# Gallus gallus Carboxylic ester hydrolase (CES1L2)

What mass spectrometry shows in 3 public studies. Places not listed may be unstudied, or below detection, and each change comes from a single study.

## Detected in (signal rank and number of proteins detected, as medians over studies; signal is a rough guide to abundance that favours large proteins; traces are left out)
liver — #710 of 5300 (1 study)
blood plasma — #360 of 660 (1 study)

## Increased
chondrogenic micromass cultures from chicken embryonic limb bud chondroprogenitor cells; day 6 vs day 1 of chondrogenic culture: 3× (n=3)